Title: Arabidopsis thaliana FSD1 Superoxide dismutase [Fe] 1, chloroplastic [P21276]

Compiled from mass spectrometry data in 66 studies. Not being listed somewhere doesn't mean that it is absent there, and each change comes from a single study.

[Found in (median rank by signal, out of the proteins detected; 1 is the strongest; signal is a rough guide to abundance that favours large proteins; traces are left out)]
whole plant: rank 86 of 4600 (5 studies, 59 to 370)
leaf epidermis (Arabidopsis thaliana with Fusarium graminearum): rank 240 of 3600 (1 study)
shoot: rank 260 of 4100 (6 studies, 85 to 470)
rosette: rank 250 of 2500 (5 studies, 160 to 900)
leaf epidermis: rank 320 of 3700 (1 study)
leaf: rank 270 of 2500 (11 studies, middle half 240 to 780)
dry seed: rank 300 of 2800 (1 study)
seedling: rank 380 of 3800 (21 studies, middle half 100 to 480)
cell suspension culture: rank 610 of 4800 (1 study)
root: rank 660 of 4800 (7 studies, 160 to 860)
seed: rank 420 of 1400 (3 studies, 260 to 540)
seedling (Arabidopsis thaliana with Actinacidiphila cocklensis): rank 760 of 2400 (1 study)
seedling (Arabidopsis thaliana with Actinacidiphila bryophytorum): rank 820 of 2400 (1 study)
cultured cells: rank 1300 of 3500 (3 studies, 35 to 1300)
embryo: rank 1200 of 1900 (1 study)

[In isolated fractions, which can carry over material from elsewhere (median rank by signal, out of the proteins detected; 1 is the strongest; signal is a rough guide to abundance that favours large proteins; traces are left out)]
cell suspension culture, soluble fraction: rank 11 of 6000 (1 study)
leaf apoplast, apoplastic fluid (Arabidopsis thaliana with Albugo laibachii): rank 31 of 2000 (1 study)
leaf apoplast, apoplastic fluid: rank 37 of 1800 (1 study)
leaf apoplast, apoplastic fluid (Arabidopsis thaliana with Albugo candida): rank 84 of 2000 (1 study)
hypocotyl, cytosol: rank 180 of 2900 (1 study)
leaf, soluble fraction: rank 210 of 2000 (2 studies, 150 to 270)
leaf, apoplastic fluid: rank 170 of 1300 (1 study)
seed, monosomes: rank 980 of 6300 (1 study)
cotyledon, soluble fraction: rank 530 of 1800 (1 study)

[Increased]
10 mM KNO3 vs 1 mM KNO3, in anac mutant [roots of 11-day-old Arabidopsis thaliana seedlings]: 9.3x (n=3)
imbibed (48 h) vs after-ripened seeds, monosomal fraction [seeds of Arabidopsis thaliana accession Cvi-0]: 1.7x (n=3)
Cvi-0 vs Col-0, imbibed seeds, monosomal fraction [seeds of Arabidopsis thaliana accession Cvi-0 vs seeds of Arabidopsis thaliana accession Col-0]: 2.2x (n=3)
72 h white light vs 0 h (etiolated) [whole seedlings of Arabidopsis thaliana Col-0 grown 3 days in the dark]: 3.8x (n=3)
96 h white light vs 0 h (etiolated) [whole seedlings of Arabidopsis thaliana Col-0 grown 3 days in the dark]: 3.1x (n=3)
var1-1 mutant vs wild type, under cold stress at 12 °C [whole Arabidopsis thaliana plants]: 2.7x (n=3)
nitrogen starvation vs control with nitrogen, in atg8 nine-gene mutant [Arabidopsis thaliana plants]: 2.9x (n=4)

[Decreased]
phosphate vs phosphate-starved [Arabidopsis thaliana suspension cell cultures]: 2.5x (n=4)
phosphite vs phosphate-starved [Arabidopsis thaliana suspension cell cultures]: 2.3x (n=4)
iron deficiency vs control [rosette leaves of hydroponically grown Arabidopsis thaliana Col-0 plants]: 5.1x (n=4)
simultaneous copper and iron deficiency vs control [rosette leaves of hydroponically grown Arabidopsis thaliana Col-0 plants]: 3.9x (n=4)
pNHP1 line vs wild type [leaves of 28-day-old Arabidopsis thaliana plants]: 1.9x (n=3)
cold acclimation vs non-acclimated [apoplastic cell wall-associated proteins extracted with CaCl2 from rosettes of Arabidopsis thaliana accession Col-0]: 1.9x (n=4)
72 h vs 48 h after imbibition [seeds of Arabidopsis thaliana Col-0]: 4.6x (n=3)
gun1-101 clpc1 double mutant (20 days) vs wild type (11 days) [seedlings of Arabidopsis thaliana Col-0]: 1.8x (n=3)
bpg2 mutant with heterozygous uS10c deletion vs wild type [3-day-old Arabidopsis thaliana seedlings]: 1.6x (n=3)
lincomycin vs untreated, in Col-0 [6-day-old Arabidopsis thaliana Col-0 seedlings]: 2x (n=3)
lincomycin vs untreated, in gun1-102 mutant [6-day-old Arabidopsis thaliana gun1-102 mutant seedlings]: 2.5x (n=3)
lon1-1 mutant vs wild type Col-0 [8-day-old dark-grown seedlings of Arabidopsis thaliana]: 2.1x (n=3)